DUF5063 domain-containing protein (SCO3617), Streptomyces coelicolor

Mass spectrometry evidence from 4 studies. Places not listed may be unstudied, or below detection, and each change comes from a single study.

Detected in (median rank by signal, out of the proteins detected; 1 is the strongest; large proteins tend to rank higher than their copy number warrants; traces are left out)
cultured cells [rank 660 of 1900 (4 studies, 480 to 940)]

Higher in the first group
65 h vs 33 h after inoculation (after vs before phosphate depletion) [mycelium of Streptomyces coelicolor M1152 from batch fermentations]: 1.6x (n=3)

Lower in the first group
strain 2H1I vs wild type [Streptomyces coelicolor colonies grown on SFM agar]: 2.1x (n=3)
strain 9H1A vs wild type [Streptomyces coelicolor colonies grown on SFM agar]: 2.7x (n=3)